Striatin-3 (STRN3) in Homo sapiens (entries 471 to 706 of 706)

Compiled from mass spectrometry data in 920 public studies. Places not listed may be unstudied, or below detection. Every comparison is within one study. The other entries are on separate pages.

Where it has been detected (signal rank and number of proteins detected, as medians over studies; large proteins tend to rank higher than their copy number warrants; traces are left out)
• HK-2 cells (Homo sapiens with Severe acute respiratory syndrome coronavirus 2) [no. 2800 of 4300 (1 study)]
• kidney [no. 2800 of 4500 (3 studies, 2600 to 3100)]
• MV4-11 cells [no. 3600 of 7400 (3 studies, 3500 to 3700)]
• MAST109 cells [no. 4000 of 8700 (1 study)]
• OVCAR-3 cells [no. 4000 of 8700 (2 studies, 3400 to 4500)]
• HCC1937 cells [no. 2700 of 4100 (1 study)]
• monocyte-derived macrophages [no. 3300 of 5800 (5 studies, 2300 to 3900)]
• synovial membrane [no. 3600 of 7000 (1 study)]
• iPSC-derived cardiomyocyte differentiation culture [no. 2800 of 4400 (1 study)]
• MDA-MB-415 cells [no. 2700 of 4000 (1 study)]
• blastocyst [no. 3300 of 5800 (1 study)]
• HSMM-C3 cells [no. 2800 of 4100 (1 study)]
• liver metastasis [no. 3700 of 7000 (1 study)]
• Mast97 cells [no. 4100 of 8700 (1 study)]
• AC16 cells [no. 3500 of 6500 (2 studies, 3400 to 3600)]
• endothelial cells [no. 2900 of 4300 (1 study)]
• A375R cells [no. 3300 of 5600 (1 study)]
• metastatic pancreatic ductal adenocarcinoma tumor [no. 3700 of 7000 (1 study)]
• pancreatic stroma [no. 3200 of 5300 (1 study)]
• ME-1 cells [no. 3300 of 5800 (1 study)]
• pancreatic islets [no. 3600 of 6900 (1 study)]
• breast [no. 3600 of 6600 (2 studies, 3400 to 3700)]
• T cells [no. 3200 of 5300 (2 studies, 3100 to 3200)]
• liver spheroids [no. 3400 of 5900 (1 study)]
• GP2d cells [no. 3500 of 6200 (1 study)]
• Panc-1 cells [no. 3600 of 6600 (5 studies, 2700 to 4300)]
• MM6 cells [no. 3400 of 5900 (1 study)]
• melanoma [no. 3800 of 7400 (2 studies, 3100 to 4500)]
• OKF6/TERT1 cells [no. 2800 of 4100 (1 study)]
• HMy2.C1R cells [no. 3900 of 7700 (1 study)]
• umbilical vein endothelial cells [no. 3400 of 5900 (3 studies, 3200 to 3700)]
• H4 cells [no. 3200 of 5100 (1 study)]
• naive T cells [no. 3300 of 5400 (1 study)]
• NT2-D1 cells [no. 3100 of 4800 (1 study)]
• SW1463 cells [no. 4200 of 8600 (1 study)]
• endothelial colony forming cells [no. 4100 of 8300 (1 study)]
• TEX cells [no. 3700 of 6800 (1 study)]
• iPSC-derived microglia [no. 3700 of 6700 (2 studies, 3500 to 4000)]
• intestinal organoid monolayers (Homo sapiens with microbial community) [no. 3600 of 6300 (1 study)]
• KM12L4a cells [no. 3400 of 5600 (1 study)]
• exocrine pancreas [no. 3500 of 5800 (2 studies, 3100 to 3900)]
• KG-1a cells [no. 3600 of 6000 (1 study)]
• UT-7 cells [no. 3500 of 5900 (1 study)]
• anterior lens capsule [no. 3400 of 5500 (1 study)]
• MelJuSo cells [no. 3800 of 6700 (1 study)]
• LP-1 cells [no. 4200 of 8100 (1 study)]
• vertebra [no. 3500 of 5700 (1 study)]
• stem cell-derived cerebral organoids [no. 3500 of 5600 (1 study)]
• U937 cells [no. 3800 of 6800 (2 studies, 3500 to 4200)]
• primary hepatocytes [no. 3400 of 5400 (2 studies, 3400 to 3500)]
• tonsil [no. 3300 of 5000 (1 study)]
• CD8+ CAR-T cells [no. 3800 of 6400 (1 study)]
• Mono-Mac-6 cells [no. 3600 of 6000 (1 study)]
• KG-1 cells [no. 3700 of 6000 (1 study)]
• jejunal mucosa [no. 3800 of 6400 (1 study)]
• PEO1 cells [no. 3800 of 6300 (1 study)]
• high-grade glioma [no. 3200 of 4600 (1 study)]
• esophagus [no. 3700 of 6000 (1 study)]
• KCNR cells [no. 4400 of 8700 (1 study)]
• OVSAHO cells [no. 3300 of 5000 (1 study)]
• RS4;11 cells [no. 3600 of 5800 (1 study)]
• hepatocytes [no. 3400 of 5200 (1 study)]
• enteroids [no. 3800 of 6300 (1 study)]
• jejunal enterocytes [no. 3800 of 6200 (1 study)]
• OPM-2 cells [no. 4400 of 8100 (1 study)]
• peripheral blood AML blasts [no. 3600 of 5500 (1 study)]
• EOL-1 cells [no. 3700 of 5900 (1 study)]
• OCI-AML3 cells [no. 3800 of 6000 (1 study)]
• MOLT-4 cells [no. 3700 of 5600 (2 studies, 3400 to 3900)]
• differentiated neural progenitor cells [no. 3800 of 5900 (1 study)]
• lymphoma cell lines [no. 4800 of 9100 (1 study)]
• mesangial cells [no. 4100 of 6800 (1 study)]
• AsPC-1 cells [no. 4100 of 6700 (1 study)]
• colon goblet cells [no. 4100 of 6800 (1 study)]
• intestinal epithelial cell monolayers [no. 3700 of 5500 (1 study)]
• glioma stem cells [no. 4200 of 7000 (1 study)]
• LM3 cells [no. 3700 of 5300 (1 study)]
• HFFF-TERT fibroblasts (Homo sapiens with human cytomegalovirus) [no. 3800 of 5800 (1 study)]
• sperm [no. 4200 of 6800 (2 studies, 3000 to 5300)]
• hippocampal graft (Homo sapiens with Mus musculus) [no. 4400 of 7600 (1 study)]
• colon organoids [no. 4400 of 7500 (1 study)]
• NCI-H660 cells [no. 4900 of 9500 (1 study)]
• U1 cells (Homo sapiens with Human immunodeficiency virus 1) [no. 4100 of 6400 (1 study)]
• MM.1S cells [no. 4300 of 6900 (4 studies, 4100 to 5300)]
• cervical squamous cell carcinoma cells [no. 4100 of 6300 (1 study)]
• ML-2 cells [no. 3900 of 5800 (1 study)]
• LS174T cells [no. 4000 of 6000 (1 study)]
• embryoid bodies [no. 4400 of 7200 (1 study)]
• prostate cancer organoids [no. 4400 of 7100 (1 study)]
• PL-21 cells [no. 4000 of 5700 (1 study)]
• LNCaP AI cells [no. 4300 of 6700 (1 study)]
• NB4 cells [no. 4100 of 6000 (1 study)]
• 2-cell embryo [no. 4200 of 6100 (1 study)]
• microglia [no. 4600 of 7200 (1 study)]
• kidney tubulointerstitium [no. 4400 of 6800 (1 study)]
• transplanted colon organoids [no. 4400 of 6700 (1 study)]
• SKM-1 cells [no. 4200 of 6000 (1 study)]
• valve interstitial cells [no. 4800 of 7600 (1 study)]
• EBC-1 cells [no. 4800 of 7100 (1 study)]

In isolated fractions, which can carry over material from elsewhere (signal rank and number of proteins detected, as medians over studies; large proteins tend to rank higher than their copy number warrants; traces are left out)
• Huh7 cells, cytoplasm [no. 570 of 5700 (1 study)]
• BLaER1 cells, chromatin [no. 700 of 4800 (1 study)]
• mesenchymal stromal cells, extracellular vesicles [no. 520 of 2200 (1 study)]
• HEK293T cells, REEP5-positive ER membrane vesicles [no. 700 of 3700 (1 study)]
• Jurkat cells, extracellular vesicles [no. 730 of 3600 (1 study)]
• LS1034 cells, culture medium [no. 1200 of 5700 (1 study)]
• fibroblasts, cytosol [no. 1300 of 6100 (1 study)]
• fibroblasts, cytosol (Homo sapiens with Murine respirovirus) [no. 1300 of 5900 (1 study)]
• HEK293F cells, cytoplasm [no. 1600 of 5700 (1 study)]
• A549 cells, early endosomes (Homo sapiens with Influenza A virus) [no. 1800 of 7400 (1 study)]
• fibroblasts, nucleus (Homo sapiens with Murine respirovirus) [no. 1900 of 6600 (1 study)]

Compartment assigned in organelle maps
• cytosol, including cytoskeleton [HCC827 cells, NCI-H322 cells, U251 cells]

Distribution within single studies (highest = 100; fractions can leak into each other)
• SUM185PE cells 100, MDA-MB-453 cells 99, MDA-MB-231 cells 81, BT-549 cells 66, down to HCC2157 cells 49
• RKO cells 100, induced pluripotent stem cells 65, HT-29 cells 44
• SET-2 cells 100, HEL92.1.7 cells 87, THP-1 cells 72, ME-1 cells 71, down to U-937 cells 28
• NALM-16 cells 100, MOLT-4 cells 94, RCH-ACV cells 82, PF-382 cells 82, down to MHH-CALL-4 cells 36
• COR-L24 cells 100, TT cells 77, SU.86.86 cells 68, KYSE-270 cells 20
• fractions of trophectoderm stem cells: nanovesicles 100, whole 61, extracellular vesicles 31
• Huh7 cells 100, HepG2 cells 76, HLE cells 40, Hep3B cells 40, down to HuH-6 cells 24
• NCI-H2030 cells 100, MCF7 cells 96, LPS141 cells 87, SK-MEL-2 cells 81, down to A431 cells 44
• Panc 10.05 cells 100, HPAC cells 83, SW1990 cells 61, MIA PaCa-2 cells 60, down to AsPC-1 cells 30
• Huh7 cells 100, HepG2 cells 76, HLE cells 41, Hep3B cells 40, down to Huh-6 cells 24
• KURAMOCHI cells 100, JHOC-5 cells 74, CaOV3 cells 73, A2780 cells 69, down to OVSAHO cells 28
• fractions of neural stem cells: cytosol 100, whole 86, nucleus 48
• fractions of HEK293T cells: REEP5-positive ER membrane vesicles 100, microsomes 32, whole 21
• fractions of HEK293T cells: SEC61b-positive ER membrane vesicles 100, microsomes 44, whole 29
• fractions of MDA-MB-231 cells: small extracellular vesicles 100, large extracellular vesicles 60, motile vesicles 39, blebbisomes 33

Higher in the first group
• 22Rv1 prostate cancer cells vs benign RWPE-1 cells, both in MEM — human 22Rv1 prostate cancer cells vs human RWPE-1 benign prostate epithelial cells — 2.3-fold (n=3)
• day 70 vs day 0 of differentiation — human cerebral organoids derived from stem cells — 1.4-fold (n=4)
• day 120 vs day 0 of differentiation — human cerebral organoids derived from stem cells — 1.4-fold (n=4)
• polychromatophilic stage vs late basophilic stage — FACS-sorted erythroid cells from in vitro differentiation of human CD34+ hematopoietic stem and progenitor cells — 1.5-fold (n=4)
• abasic-modified miR-34a vs negative control siRNA — human HEK293T cells — 1.3-fold (n=5)
• day 11 vs day 7 of culture — human hematopoietic stem cells cultured ex vivo — 2.8-fold (n=4)
• day 1 vs day 0 of neuronal differentiation — H9 human embryonic stem cells differentiating into induced neurons by NGN2 induction — 1.4-fold (n=2)
• day 2 vs day 0 of neuronal differentiation — H9 human embryonic stem cells differentiating into induced neurons by NGN2 induction — 1.6-fold (n=2)
• day 4 vs day 0 of neuronal differentiation — H9 human embryonic stem cells differentiating into induced neurons by NGN2 induction — 1.4-fold (n=2)
• day 6 vs day 0 of neuronal differentiation — H9 human embryonic stem cells differentiating into induced neurons by NGN2 induction — 1.3-fold (n=2); this study has 3 more such comparisons
• day 40 neurons vs undifferentiated iPSCs — human iPSC-derived NGN2-induced glial-free excitatory neurons (igNeurons) differentiated from iPSCs — 1.8-fold (n=3)
• day 60 vs day 5 of maturation, wild type — human iPSC-derived cardiomyocytes — 6.8-fold (n=3)
• day 7 of neuronal differentiation vs undifferentiated iPSCs — human KOLF2.1J iPSCs differentiated into neurons in culture — 1.5-fold (n=5)
• day 1 vs day 0 of doxycycline-induced NGN3 differentiation — human NGN3-inducible iPSC-derived neurons (NGN3m line) differentiated in culture — 1.6-fold (n=3)
• day 3 vs day 0 of doxycycline-induced NGN3 differentiation — human NGN3-inducible iPSC-derived neurons (NGN3m line) differentiated in culture — 1.6-fold (n=3)
• day 4 of differentiation vs day 0 iPSCs — human Ff-I01 iPSCs differentiated into hepatocyte-like cells in 2D culture — 1.9-fold (n=2)
• differentiation day 3 (72 h) vs proliferating myoblasts (day -1) — immortalized human KM155C25 skeletal muscle satellite cells — 1.6-fold (n=3)
• differentiation day 4 (96 h) vs proliferating myoblasts (day -1) — immortalized human KM155C25 skeletal muscle satellite cells — 1.8-fold (n=3)
• LNCaP prostate cancer cells vs benign RWPE-1 cells, both in MEM — human LNCaP prostate cancer cells vs human RWPE-1 benign prostate epithelial cells — 1.6-fold (n=3)
• day 15 of differentiation vs day 0, wild type — human LUHMES cells differentiated towards neurons in culture — 1.7-fold (n=3)
• long-term estrogen-deprived (LTED) vs parental, both serum-starved and unstimulated — human MCF7 breast cancer cells — 1.5-fold (n=3)
• long-term estrogen-deprived (LTED) cells in their own estrogen-free medium vs parental cells in normal medium — human MCF7 breast cancer cells — 1.5-fold (n=3)
• day 10 vs day 1 of differentiation, without IGF1 — primary human myotubes differentiated in culture from skeletal muscle myoblasts in serum-free medium — 1.7-fold (n=4)
• day 10 vs day 1 of differentiation, with IGF1 — primary human myotubes differentiated in culture from skeletal muscle myoblasts in serum-free medium — 2.1-fold (n=4)
• PC3 prostate cancer cells vs benign RWPE-1 cells, both in MEM — human PC3 prostate cancer cells vs human RWPE-1 benign prostate epithelial cells — 1.8-fold (n=3)
• aging vs control — human WI-38 fibroblast cells — 1.6-fold

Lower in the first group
• EBV infection (4 days) vs uninfected — primary B cells isolated from human peripheral blood and cultured — 1.4-fold (n=3)
• EBV infection (7 days) vs uninfected — primary B cells isolated from human peripheral blood and cultured — 1.5-fold (n=3)
• EBV infection (14 days) vs uninfected — primary B cells isolated from human peripheral blood and cultured — 1.4-fold (n=3)
• adipogenic differentiation (14 days) vs undifferentiated — human bone marrow-derived mesenchymal stromal cells expanded in culture — 2-fold (n=5)
• BT-549 triple-negative breast cancer cells vs non-tumorigenic MCF-10A cells — human BT-549 breast cancer cells vs human MCF-10A breast epithelial cells — 1.8-fold (n=9)
• 30 days of differentiation vs undifferentiated stem cells — human neocortex-derived neuroepithelial stem cell cultures — 2.7-fold (n=3)
• 60 days of differentiation vs undifferentiated stem cells — human neocortex-derived neuroepithelial stem cell cultures — 2.6-fold (n=3)
• 90 days of differentiation vs undifferentiated stem cells — human neocortex-derived neuroepithelial stem cell cultures — 2.4-fold (n=3)
• 120 days of differentiation vs undifferentiated stem cells — human neocortex-derived neuroepithelial stem cell cultures — 1.7-fold (n=2)
• doxycycline-induced EWSR1-FLI1 knockdown vs untreated — human EW-1 Ewing sarcoma cells with doxycycline-inducible EWSR1-FLI1 shRNA — 1.5-fold (n=3)
• ATP5MG-tFT expression vs no fusion protein — human HEK293 Flp-In T-REx cells — quantified only in no fusion (n=4)
• iPSC 201B7 vs parental dermal fibroblasts — human induced pluripotent stem cells 201B7 vs human dermal fibroblasts HDF1388 in culture — 5.9-fold (n=3)
• aneurysm tissue without thrombus vs control aorta — infrarenal abdominal aorta tissue from human adults — 1.9-fold (n=5)
• day 11 of differentiation vs day 0 iPSCs — human Ff-I01 iPSCs differentiated into hepatocyte-like cells in 2D culture — 1.5-fold (n=3)
• day 13 of differentiation vs day 0 iPSCs — human Ff-I01 iPSCs differentiated into hepatocyte-like cells in 2D culture — 1.5-fold (n=3)
• day 17 of differentiation vs day 0 iPSCs — human Ff-I01 iPSCs differentiated into hepatocyte-like cells in 2D culture — 1.8-fold (n=2)
• day 21 of differentiation vs day 0 iPSCs — human Ff-I01 iPSCs differentiated into hepatocyte-like cells in 2D culture — 1.4-fold (n=3)
• palbociclib (7 days) vs DMSO — serum-free culture medium of human MDA-MB-231 breast cancer cells — 2.8-fold (n=3)
• 100 nM crenolanib vs DMSO control — human MOLM-14 acute myeloid leukemia cells — 1.4-fold (n=3)
• doxycycline-induced EWSR1-FLI1 knockdown vs untreated — human RD-ES Ewing sarcoma cells with doxycycline-inducible EWSR1-FLI1 shRNA — 2.1-fold (n=3)
• CTCF degradation by IAA (48 h) vs untreated — human SEM B-cell acute lymphoblastic leukemia cells carrying an auxin-inducible degron on CTCF — 1.5-fold (n=3)
• doxycycline-induced EWSR1-FLI1 knockdown vs untreated — human SK-ES-1 Ewing sarcoma cells with doxycycline-inducible EWSR1-FLI1 shRNA — 1.6-fold (n=3)
• H2O2 (60 min) vs untreated — chromatin fraction of human U2OS cells — 1.6-fold (n=4)

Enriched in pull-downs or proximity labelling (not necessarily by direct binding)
• biotin labeling vs no biotin, both after bafilomycin A1 pretreatment — streptavidin pull-downs from human cells expressing miniTurbo-OPTN-GFP — 4-fold (n=4)
• anti-IGF2BP3 pull-down with RNase wash vs control IgG, DMSO vehicle — anti-IGF2BP3 or control IgG immunoprecipitates from human HCT116 cells — quantified only in IGF2BP3 DMSO RNase (n=3)
• One-STrEP-LGP2 pull-down vs One-STrEP-Cherry pull-down — Strep-tag pull-downs from human HEK293 cells — quantified only in LGP2 bait (n=3)
• RNPS1 C-terminal deletion-TurboID vs NLS-TurboID control — streptavidin pull-downs of biotinylated proteins from human HEK293 Flp-In T-REx cells expressing FLAG-TurboID constructs — quantified only in RNPS1 DelC (n=4)
• TurboID-SCAPER pull-down vs untagged cells, both with combretastatin A4 — streptavidin pull-downs of biotinylated proteins from human Flp-In T-REx HEK293 cells — 3.5-fold (n=2)
• APEX2-ULK1 vs APEX2 alone, both with non-targeting siRNA — APEX2 proximity-labelling streptavidin pull-downs from human HEK293 Flp-In T-REx cells — 3.3-fold (n=3)
• APEX2-ULK1 vs APEX2 alone, both with FIP200 siRNA — APEX2 proximity-labelling streptavidin pull-downs from human HEK293 Flp-In T-REx cells — 2.3-fold (n=3)
• HA-miniTurboID-DPP9 S730A pull-down vs cells without bait, both with thapsigargin — streptavidin pull-downs of biotinylated proteins from human HEK293 DPP9 knockout Flp-In T-REx cells — quantified only in mTB-DPP9 S730A bait (n=2)
• anti-CCT3 IP vs mock IgG IP, cytoplasmic fraction — pull-downs from the cytoplasmic fraction of DSP-crosslinked human HEK293-F cells — quantified only in cytoplasm CCT3 (n=4)
• anti-CCT3 IP vs mock IgG IP, nuclear fraction — pull-downs from the nuclear fraction of DSP-crosslinked human HEK293-F cells — quantified only in nucleus CCT3 (n=4)
• anti-SSBP1 antibody vs control IgG — antibody-guided proximity-labeling pull-downs from human HEK293T cells — 5.1-fold (n=3)
• MAP4K4-BioID2 (C-terminal fusion) pull-down vs BioID2 alone — streptavidin pull-downs of biotinylated proteins from human HEK-293T cells expressing BioID2 — 15-fold (n=3)
• BioID2-MAP4K4 (N-terminal fusion) pull-down vs BioID2 alone — streptavidin pull-downs of biotinylated proteins from human HEK-293T cells expressing BioID2 — 6.8-fold (n=3)
• miniTurbo-CSNK1G3 (30 min biotin) vs miniTurbo-V5 alone (60 min biotin) — streptavidin pull-downs from human HEK293T cells — 9.2-fold (n=3)
• BioID2-LRRK2 pull-down vs BioID2 tag alone — BioID2 streptavidin pull-downs from human HEK293T cells — 7.5-fold (n=9)
• ERα pull-down vs IgG control, wild-type ERα vehicle — anti-ERα RIME pull-downs from human HepG2 cells stably expressing wild-type ERα vs IgG control RIME pull-downs from human HepG2 cells stably expressing ERα — quantified only in WT vehicle (n=2)
• Kv1.3-TurboID fusion pull-down vs non-TurboID control pull-down — streptavidin pull-downs of biotinylated proteins from human Jurkat T cells — quantified only in Kv1.3-TurboID (n=3)
• BirA-TAZ pull-down vs BirA empty — streptavidin BioID pull-downs from human LX-2 hepatic stellate cells — 3.5-fold (n=3)
• FLAG-GFP PPP2R1A pull-down vs FLAG-GFP alone — FLAG-GFP tandem affinity purifications from human MCF10A cells — quantified only in MCF10A PPP2R1A (n=3)
• FLAG-GFP PPP2R1A pull-down vs FLAG-GFP alone — FLAG-GFP tandem affinity purifications from human MDA-MB-231 cells — quantified only in MDA PPP2R1A (n=3)
• CXXC1 pull-down vs IgG control — anti-IgG, anti-CXXC1 and anti-SETD1 immunoprecipitations from human multiple myeloma cells — quantified only in CXXC1 IP (n=4)
• anti-TBC1D4 pull-down (basal) vs control IgG — anti-TBC1D4 immunoprecipitates from human skeletal muscle — quantified only in Basal (n=4)
• anti-TBC1D4 pull-down (insulin-stimulated) vs control IgG — anti-TBC1D4 immunoprecipitates from human skeletal muscle — quantified only in Insulin (n=4)

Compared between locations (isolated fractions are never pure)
• nucleus vs cytosol, resting cells — Homo sapiens CD4+ T cells — 5.2-fold higher (n=3)
• nuclear fraction vs cytoplasmic fraction — Homo sapiens HEK293F cells — 1.7-fold lower (n=4)
• microsomes vs cell lysate — human HEK293T cells expressing cleavable epitope-tagged REEP5 — 1.4-fold higher (n=3)
• microsomes vs cell lysate — human HEK293T cells expressing cleavable epitope-tagged SEC61b — 1.4-fold higher (n=3)
• hepatic stellate cells vs hepatocytes — Homo sapiens — 8.8-fold higher (n=3)
• HepG2 cells vs PH5CH hepatocytes — Homo sapiens — 2.5-fold higher (n=3)
• HT-29 cells vs iPSCs — Homo sapiens — 1.5-fold lower (n=3)
• Huh-7 Lunet hepatoma cells vs HEK293 cells — Homo sapiens — 6.5-fold higher (n=4)
• neurites vs somata, wild-type ZNF804A — Homo sapiens iPSC-derived cortical neurons — 1.9-fold higher (n=5)
• KURAMOCHI vs OVSAHO cells — Homo sapiens — 3.6-fold higher (n=6)
• KURAMOCHI vs NIHOVCAR3 cells — Homo sapiens — 2.3-fold higher (n=6)
• MoVes vs small EVs — extracellular vesicles from human MDA-MB-231 breast cancer cells — 2.4-fold lower (n=3)
• nucleus vs whole cell input — human neural stem cells — 1.8-fold lower (n=4)
• nucleus vs cytosol — human neural stem cells — 2.1-fold lower (n=4)
• RKO cells vs iPSCs — Homo sapiens — 1.5-fold higher (n=3)
• skull vs pelvis — Homo sapiens — 1.6-fold lower (n=15)
• extracellular vesicles vs whole cell lysate — Homo sapiens trophectoderm stem cells — 1.8-fold lower (n=6)

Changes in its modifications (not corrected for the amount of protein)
• S168 phosphorylation (Q13033): vvDD-IL2 vaccinia virus infection vs mock — human PANC-1 pancreatic carcinoma cells — 1.8-fold higher (n=4)
• S202 phosphorylation (Q13033): hypoxia and glucose deprivation vs normoxia and glucose-replete — human 5637 bladder cancer cells — 2.6-fold higher (n=3)
• S202 phosphorylation (Q13033): 10% serum (10 min) vs untreated — human HepG2 cells — 2.7-fold higher (n=4)
• S214 phosphorylation (Q13033): 10% serum (10 min) vs untreated — human HepG2 cells — 3.4-fold lower (n=4)
• S214 phosphorylation (Q13033): vvDD-IL2 vaccinia virus infection vs mock — human PANC-1 pancreatic carcinoma cells — 1.5-fold higher (n=4)
• S229 phosphorylation (Q13033): hypoxia and glucose deprivation vs normoxia and glucose-replete — human 5637 bladder cancer cells — 1.9-fold lower (n=3)
• S229 phosphorylation (Q13033): CRP-XL (10 µg/ml, 5 min) vs resting — washed blood platelets from healthy adult volunteers — 1.4-fold lower (n=5)
• S229 phosphorylation (Q13033): 10% serum (10 min) vs untreated — human cardiac myocytes (HCM) in culture — 1.6-fold higher (n=4)
• S229 phosphorylation (Q13033): MRTX1257 (24 h) vs DMSO — human NCI-H358 lung cancer cells — 1.5-fold lower (n=4)
• S229 phosphorylation (Q13033): MRTX1257 (72 h) vs DMSO — human NCI-H358 lung cancer cells — 1.4-fold lower (n=4)
• S229 phosphorylation (Q13033): monkeypox virus infection (24 h) vs mock — human foreskin fibroblast HFF-1 cells — 1.7-fold higher (n=5)
• S229 phosphorylation (Q13033): cisplatin for 24 h vs untreated, V5-CT45 cells — human OVCAR5 ovarian cancer cells — 1.7-fold lower (n=4)
• S229 phosphorylation (Q13033): 2 µM rosiglitazone vs solvent control — differentiated human SGBS adipocytes at day 12 — 2-fold higher (n=4)
• S229 phosphorylation (Q13033): SCF (30 min) vs untreated — human skin-derived mast cells cultured from skin — 2.2-fold higher (n=3)
• S229 phosphorylation (Q13033): SCF (30 min) vs untreated — human skin-derived mast cells cultured from foreskin tissue — 2.2-fold higher (n=3)
• S229 phosphorylation (Q13033): trametinib (1 µM, 2 h) vs DMSO — human WM239a melanoma cells stably expressing BRAF V600E — 6.8-fold higher (n=4)
• S257 phosphorylation (Q13033): 2 µM rosiglitazone vs solvent control — differentiated human SGBS adipocytes at day 12 — 1.8-fold higher (n=4)
• S257 phosphorylation (Q13033): differentiated adipocytes (solvent) vs preadipocytes — differentiated human SGBS adipocytes at day 12 vs human SGBS preadipocytes — 1.5-fold higher (n=4)
• S335 phosphorylation (Q13033): vvDD-IL2 vaccinia virus infection vs mock — human PANC-1 pancreatic carcinoma cells — 1.7-fold higher (n=4)
• T171 phosphorylation (Q13033): 10% serum (10 min) vs untreated — human HaCaT cells — 1.5-fold higher (n=4)
• T247 phosphorylation (Q13033): 2 µM rosiglitazone vs solvent control — differentiated human SGBS adipocytes at day 12 — 1.6-fold higher (n=4)